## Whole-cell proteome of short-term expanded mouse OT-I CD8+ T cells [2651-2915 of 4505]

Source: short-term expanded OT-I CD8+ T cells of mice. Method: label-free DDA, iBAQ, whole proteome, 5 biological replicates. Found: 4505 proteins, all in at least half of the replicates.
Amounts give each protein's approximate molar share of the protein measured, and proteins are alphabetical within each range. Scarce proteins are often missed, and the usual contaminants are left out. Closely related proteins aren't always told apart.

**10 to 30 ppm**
symbol,accession,description
Aamp,Q8K2C1,Angio-associated migratory cell protein
Abitram,Q80ZQ9,Protein Abitram
Abraxas2,Q3TCJ1,BRISC complex subunit Abraxas 2
Acaca,Q5SWU9,Acetyl-CoA carboxylase 1
Acsl4,Q9QUJ7,Long-chain-fatty-acid--CoA ligase 4
Actbl2,Q8BFZ3,Beta-actin-like protein 2
Adnp,Q9Z103,Activity-dependent neuroprotector homeobox protein
Ago2,Q8CJG0,Protein argonaute-2
Ahctf1,Q8CJF7,Protein ELYS
Ahsa2,Q8N9S3,Activator of 90 kDa heat shock protein ATPase homolog 2
Aida,Q8C4Q6,"Axin interactor, dorsalization-associated protein"
Akr1b8/Akr1b7,P45377,Aldose reductase-related protein 2
Aldh4a1,Q8CHT0,"Delta-1-pyrroline-5-carboxylate dehydrogenase, mitochondrial"
Ankfy1,Q810B6,Rabankyrin-5
Apip,Q9WVQ5,Methylthioribulose-1-phosphate dehydratase
Arhgap17,Q3UIA2,Rho GTPase-activating protein 17
Arih1,Q9Z1K5,E3 ubiquitin-protein ligase ARIH1
Armc1,Q9D7A8,Armadillo repeat-containing protein 1
Aspscr1,Q8VBT9,Tether containing UBX domain for GLUT4
Atp2b4,Q6Q477,Plasma membrane calcium-transporting ATPase 4
Atp6v1d,P57746,V-type proton ATPase subunit D
Atp6v1f,Q9D1K2,V-type proton ATPase subunit F
Babam1,Q3UI43,BRISC and BRCA1-A complex member 1
Babam2,Q8K3W0,BRISC and BRCA1-A complex member 2
Cactin,Q9CS00,Splicing factor Cactin
Camk2g,Q923T9,Calcium/calmodulin-dependent protein kinase type II subunit gamma
Capn2,O08529,Calpain-2 catalytic subunit
Ccdc43,Q9CR29,Coiled-coil domain-containing protein 43
Ccdc88b,Q4QRL3,Coiled-coil domain-containing protein 88B
Ccnk,O88874,Cyclin-K
Cd6,Q61003,T-cell differentiation antigen CD6
Cdc123,Q8CII2,Translation initiation factor eIF2 assembly protein
Cds2,Q99L43,Phosphatidate cytidylyltransferase 2
Cers5,Q9D6K9,Ceramide synthase 5
Cert1,Q9EQG9,Ceramide transfer protein
Ciao2a,Q9DCL2,Cytosolic iron-sulfur assembly component 2A
Clip1,Q922J3,CAP-Gly domain-containing linker protein 1
Clybl,Q8R4N0,"Citramalyl-CoA lyase, mitochondrial"
Cmtm6,Q9CZ69,CKLF-like MARVEL transmembrane domain-containing protein 6
Cnpy4,Q8BQ47,Protein canopy homolog 4
Coasy,Q9DBL7,Bifunctional coenzyme A synthase
Colgalt1,Q8K297,Procollagen galactosyltransferase 1
Commd2,Q8BXC6,COMM domain-containing protein 2
Comt,O88587,Catechol O-methyltransferase
Comtd1,Q8BIG7,Catechol O-methyltransferase domain-containing protein 1
Coq9,Q8K1Z0,"Ubiquinone biosynthesis protein COQ9, mitochondrial"
Coro2a,Q8C0P5,Coronin-2A
Cpsf4,Q8BQZ5,Cleavage and polyadenylation specificity factor subunit 4
Cradd,O88843,Death domain-containing protein CRADD
Ctsz,Q9WUU7,Cathepsin Z
Cul1,Q9WTX6,Cullin-1
Cul2,Q9D4H8,Cullin-2
Cul4b,A2A432,Cullin-4B
Custos,Q3UY34,Protein CUSTOS
Cwf19l1,Q8CI33,CWF19-like protein 1
Ddx24,Q9ESV0,ATP-dependent RNA helicase DDX24
Ddx41,Q91VN6,Probable ATP-dependent RNA helicase DDX41
Dera,Q91YP3,Deoxyribose-phosphate aldolase
Dhrs7,Q9CXR1,Dehydrogenase/reductase SDR family member 7
Dhx36,Q8VHK9,ATP-dependent DNA/RNA helicase DHX36
Dnaaf10,Q8BGF3,Dynein axonemal assembly factor 10
Dnajc1,Q61712,DnaJ homolog subfamily C member 1
Dnajc13,G3X922,DnaJ heat shock protein family (Hsp40) member C13
Dock11,A2AF47,Dedicator of cytokinesis protein 11
Dtx3l,Q3UIR3,E3 ubiquitin-protein ligase DTX3L
Dus3l,Q91XI1,tRNA-dihydrouridine(47) synthase [NAD(P)(+)]-like
Ech1,O35459,"Delta(3,5)-Delta(2,4)-dienoyl-CoA isomerase, mitochondrial"
Edc3,Q8K2D3,Enhancer of mRNA-decapping protein 3
Efl1,Q8C0D5,Elongation factor-like GTPase 1
Eif2d,Q61211,Eukaryotic translation initiation factor 2D
Eif4e3,Q9DBB5,Eukaryotic translation initiation factor 4E type 3
Emc1,Q8C7X2,ER membrane protein complex subunit 1
Emsy,Q8BMB0,BRCA2-interacting transcriptional repressor EMSY
Endog,O08600,"Endonuclease G, mitochondrial"
Eno2,P17183,Gamma-enolase
Epn1,Q80VP1,Epsin-1
Eps15l1,Q60902,Epidermal growth factor receptor substrate 15-like 1
Fam98a,Q3TJZ6,Protein FAM98A
Fbxo33,Q8VE08,F-box only protein 33
Fdx1,P46656,"Adrenodoxin, mitochondrial"
Flot2,Q60634,Flotillin-2
Fnta,Q61239,Protein farnesyltransferase/geranylgeranyltransferase type-1 subunit alpha
Frmd8,Q3UFK8,FERM domain-containing protein 8
Gak,Q99KY4,Cyclin-G-associated kinase
Gatd1,Q8BFQ8,Glutamine amidotransferase-like class 1 domain-containing protein 1
Gemin2,Q9CQQ4,Gem-associated protein 2
Gemin5,Q8BX17,Gem-associated protein 5
Gemin7,Q9CWY4,Gem-associated protein 7
Get4,Q9D1H7,Golgi to ER traffic protein 4 homolog
Ggct,Q9D7X8,Gamma-glutamylcyclotransferase
Ggh,Q9Z0L8,Gamma-glutamyl hydrolase
Ghitm,Q91VC9,Growth hormone-inducible transmembrane protein
Gigyf2,Q6Y7W8,GRB10-interacting GYF protein 2
Glmn,Q8BZM1,Glomulin
Gmeb2,P58929,Glucocorticoid modulatory element-binding protein 2
Gmppa,Q922H4,Mannose-1-phosphate guanylyltransferase regulatory subunit alpha
Gng5,Q80SZ7,Guanine nucleotide-binding protein G(I)/G(S)/G(O) subunit gamma-5
Gosr1,O88630,Golgi SNAP receptor complex member 1
Guf1,Q8C3X4,"Translation factor Guf1, mitochondrial"
Heatr3,Q8BQM4,HEAT repeat-containing protein 3
Herc4,Q6PAV2,Probable E3 ubiquitin-protein ligase HERC4
Hsdl1,Q8BTX9,Inactive hydroxysteroid dehydrogenase-like protein 1
Htatsf1,Q8BGC0,17S U2 SnRNP complex component HTATSF1
Ifngr1,P15261,Interferon gamma receptor 1
Igf2bp3,Q9CPN8,Insulin-like growth factor 2 mRNA-binding protein 3
Ilvbl,Q8BU33,2-hydroxyacyl-CoA lyase 2
Ints14,Q8R3P6,Integrator complex subunit 14
Iws1,Q8C1D8,Protein IWS1 homolog
Jund,P15066,Transcription factor JunD
Kat7,Q5SVQ0,Histone acetyltransferase KAT7
Keap1,Q9Z2X8,Kelch-like ECH-associated protein 1
Klc1,Q5UE59,Kinesin light chain 1
Kpna6,O35345,Importin subunit alpha-7
Kri1,Q8VDQ9,Protein KRI1 homolog
Lactb,Q9EP89,"Serine beta-lactamase-like protein LACTB, mitochondrial"
Lamp2,P17047,Lysosome-associated membrane glycoprotein 2
Lancl1,O89112,Glutathione S-transferase LANCL1
Lipa,Q9Z0M5,Lysosomal acid lipase/cholesteryl ester hydrolase
Lmf2,Q8C3X8,Lipase maturation factor 2
Lnpk,Q7TQ95,Endoplasmic reticulum junction formation protein lunapark
Lpcat3,Q91V01,Lysophospholipid acyltransferase 5
Lrch3,Q8BVU0,DISP complex protein LRCH3
Lrrc57,Q9D1G5,Leucine-rich repeat-containing protein 57
Lrrc8c,Q8R502,Volume-regulated anion channel subunit LRRC8C
Madd,A2AGR1,MAP kinase-activating death domain protein
Map2k3,O09110,Dual specificity mitogen-activated protein kinase kinase 3
Mcl1,P97287,Induced myeloid leukemia cell differentiation protein Mcl-1 homolog
Mepce,Q8K3A9,7SK snRNA methylphosphate capping enzyme
Mettl16,Q9CQG2,RNA N(6)-adenosine-methyltransferase METTL16
Mms19,Q9D071,MMS19 nucleotide excision repair protein homolog
Mrpl10,Q3TBW2,Large ribosomal subunit protein uL10m
Mrpl17,Q9D8P4,Large ribosomal subunit protein bL17m
Mrpl18,Q9CQL5,Large ribosomal subunit protein uL18m
Mrpl3,Q99N95,Large ribosomal subunit protein uL3m
Mrpl42,Q9CPV3,Large ribosomal subunit protein mL42
Mrpl43,Q99N89,Large ribosomal subunit protein mL43
Mrpl44,Q9CY73,Large ribosomal subunit protein mL44
Mrps35,Q8BJZ4,Small ribosomal subunit protein mS35
Mrps5,Q99N87,Small ribosomal subunit protein uS5m
Mvd,Q99JF5,Diphosphomevalonate decarboxylase
Myo1f,P70248,Unconventional myosin-If
Naxd,Q9CZ42,ATP-dependent (S)-NAD(P)H-hydrate dehydratase
Ncaph2,Q8BSP2,Condensin-2 complex subunit H2
Ncbp3,Q8BZR9,Nuclear cap-binding protein subunit 3
Ndrg2,Q9QYG0,Protein NDRG2
Nelfb,Q8C4Y3,Negative elongation factor B
Nelfcd,Q922L6,Negative elongation factor D
Nemf,Q8CCP0,Ribosome quality control complex subunit NEMF
Niban1,Q3UW53,Protein Niban 1
Nif3l1,Q9EQ80,NIF3-like protein 1
Nit2,Q9JHW2,Omega-amidase NIT2
Nkap,Q9D0F4,NF-kappa-B-activating protein
Nle1,Q8VEJ4,Notchless protein homolog 1
Noc3l,Q8VI84,Nucleolar complex protein 3 homolog
Nomo1,Q6GQT9,BOS complex subunit NOMO1
Nsa2,Q9CR47,Ribosome biogenesis protein NSA2 homolog
Nsd3,Q6P2L6,Histone-lysine N-methyltransferase NSD3
Nsmce1,Q9D720,Non-structural maintenance of chromosomes element 1 homolog
Nt5dc1,Q8C5P5,5'-nucleotidase domain-containing protein 1
Nup160,Q9Z0W3,Nuclear pore complex protein Nup160
Oas3,Q8VI93,2'-5'-oligoadenylate synthase 3
Opa3,Q505D7,Optic atrophy 3 protein homolog
Pacsin2,Q9WVE8,Protein kinase C and casein kinase substrate in neurons protein 2
Padi2,Q08642,Protein-arginine deiminase type-2
Parp2,O88554,Poly [ADP-ribose] polymerase 2
Pcyt1a,P49586,Choline-phosphate cytidylyltransferase A
Pef1,Q8BFY6,Peflin
Pigk,Q9CXY9,GPI-anchor transamidase
Pip4k2c,Q91XU3,Phosphatidylinositol 5-phosphate 4-kinase type-2 gamma
Pmf1,Q9CPV5,Polyamine-modulated factor 1
Polr1e,Q8K202,DNA-directed RNA polymerase I subunit RPA49
Polr2d,Q9D7M8,DNA-directed RNA polymerase II subunit RPB4
Ppa2,Q91VM9,"Inorganic pyrophosphatase 2, mitochondrial"
Ppm1a,P49443,Protein phosphatase 1A
Ppp4r3a,Q6P2K6,Serine/threonine-protein phosphatase 4 regulatory subunit 3A
Ppp6r3,Q922D4,Serine/threonine-protein phosphatase 6 regulatory subunit 3
Ppwd1,Q8CEC6,Peptidylprolyl isomerase domain and WD repeat-containing protein 1
Prkcb,P68404,Protein kinase C beta type
Prkcd,P28867,Protein kinase C delta type
Prkd2,Q8BZ03,Serine/threonine-protein kinase D2
Prpf39,Q8K2Z2,Pre-mRNA-processing factor 39
Psd4,Q8BLR5,PH and SEC7 domain-containing protein 4
Ptgr3,Q8BGC4,Prostaglandin reductase-3
Ptpn11,P35235,Tyrosine-protein phosphatase non-receptor type 11
Pus1,Q9WU56,Pseudouridylate synthase 1 homolog
Pus10,Q9D3U0,tRNA pseudouridine synthase Pus10
Pxn,Q8VI36,Paxillin
Q3TQI7,Q3TQI7,Splicing factor C9orf78 homolog
Q3U6N9,Q3U6N9,UPF0488 protein C8orf33 homolog
Qtrt1,Q9JMA2,Queuine tRNA-ribosyltransferase catalytic subunit 1
Rab9a,Q9R0M6,Ras-related protein Rab-9A
Rabif,Q91X96,Guanine nucleotide exchange factor MSS4
Rap2c,Q8BU31,Ras-related protein Rap-2c
Rbbp5,Q8BX09,Retinoblastoma-binding protein 5
Rilpl2,Q99LE1,RILP-like protein 2
Rngtt,O55236,mRNA-capping enzyme
Rpp25l,Q99JH1,Ribonuclease P protein subunit p25-like protein
Rps6kb1,Q8BSK8,Ribosomal protein S6 kinase beta-1
Rragc/Rragd,Q99K70,Ras-related GTP-binding protein C
Rrp1,P56183,Ribosomal RNA processing protein 1 homolog A
Rttn,Q8R4Y8,Rotatin
Sap130,Q8BIH0,Histone deacetylase complex subunit SAP130
Scly,Q9JLI6,Selenocysteine lyase
Scnm1,Q8K136,Sodium channel modifier 1
Sco2,Q8VCL2,"Protein SCO2 homolog, mitochondrial"
Sdcbp,O08992,Syntenin-1
Sec24b,Q80ZX0,"SEC24 homolog B, COPII coat complex component"
Setd3,Q91WC0,Actin-histidine N-methyltransferase
Sfr1,Q8BP27,Swi5-dependent recombination DNA repair protein 1 homolog
Sigirr,Q9JLZ8,Single Ig IL-1-related receptor
Sla2,Q8R4L0,Src-like-adapter 2
Slc25a22,Q9D6M3,Mitochondrial glutamate carrier 1
Slc35e1,Q8CD26,Solute carrier family 35 member E1
Slu7,Q8BHJ9,Pre-mRNA-splicing factor SLU7
Smc6,Q924W5,Structural maintenance of chromosomes protein 6
Smyd3,Q9CWR2,Histone-lysine N-methyltransferase SMYD3
Smyd5,Q3TYX3,Protein-lysine N-trimethyltransferase SMYD5
Snapin,Q9Z266,SNARE-associated protein Snapin
Snx27,Q3UHD6,Sorting nexin-27
Spc24,Q9D083,Kinetochore protein Spc24
Sptlc1,O35704,Serine palmitoyltransferase 1
Stn1,Q8K2X3,CST complex subunit STN1
Stx4,P70452,Syntaxin-4
Syne3,Q4FZC9,Nesprin-3
Sytl1,Q99N80,Synaptotagmin-like protein 1
Tacc3,Q9JJ11,Transforming acidic coiled-coil-containing protein 3
Taok3,Q8BYC6,Serine/threonine-protein kinase TAO3
Tbrg4,Q91YM4,FAST kinase domain-containing protein 4
Terf2,O35144,Telomeric repeat-binding factor 2
Tfdp1,Q08639,Transcription factor Dp-1
Thoc5,Q8BKT7,THO complex subunit 5 homolog
Tia1,Q8CII5,Cytotoxic granule-associated RNA binding protein 1
Timeless,Q9R1X4,Protein timeless homolog
Tk1,P04184,"Thymidine kinase, cytosolic"
Tkfc,Q8VC30,Triokinase/FMN cyclase
Tmem214,Q8BM55,Transmembrane protein 214
Tmx4,Q8C0L0,Thioredoxin-related transmembrane protein 4
Traf3ip3,Q8C0G2,TRAF3-interacting JNK-activating modulator
Trim14,Q8BVW3,Tripartite motif-containing protein 14
Trip12,G5E870,E3 ubiquitin-protein ligase TRIP12
Trpv2,Q9WTR1,Transient receptor potential cation channel subfamily V member 2
Twf1,Q91YR1,Twinfilin-1
Txnip,Q8BG60,Thioredoxin-interacting protein
Uap1l1,Q3TW96,UDP-N-acetylhexosamine pyrophosphorylase-like protein 1
Uba5,Q8VE47,Ubiquitin-like modifier-activating enzyme 5
Ubac2,Q8R1K1,Ubiquitin-associated domain-containing protein 2
Ube2s,Q921J4,Ubiquitin-conjugating enzyme E2 S
Ube3a,O08759,Ubiquitin-protein ligase E3A
Ufl1,Q8CCJ3,E3 UFM1-protein ligase 1
Unc13d,B2RUP2,Protein unc-13 homolog D
Upf3b,Q3ULL6,UPF3 regulator of nonsense transcripts homolog B (yeast)
Usp10,P52479,Ubiquitin carboxyl-terminal hydrolase 10
Usp3,Q91W36,Ubiquitin carboxyl-terminal hydrolase 3
Usp9x,P70398,Ubiquitin carboxyl-terminal hydrolase 9X
Utp20,Q5XG71,Small subunit processome component 20 homolog
Vps26a,P40336,Vacuolar protein sorting-associated protein 26A
Wapl,Q65Z40,Wings apart-like protein homolog
Wbp4,Q61048,WW domain-binding protein 4
Wdr33,Q8K4P0,pre-mRNA 3' end processing protein WDR33
Ythdf2,Q91YT7,YTH domain-containing family protein 2
Zc3h18,Q0P678,Zinc finger CCCH domain-containing protein 18
Zc3hc1,Q80YV2,Zinc finger C3HC-type protein 1
Zfpl1,Q9DB43,Zinc finger protein-like 1
Znf281,Q99LI5,Zinc finger protein 281
Znf326,O88291,DBIRD complex subunit ZNF326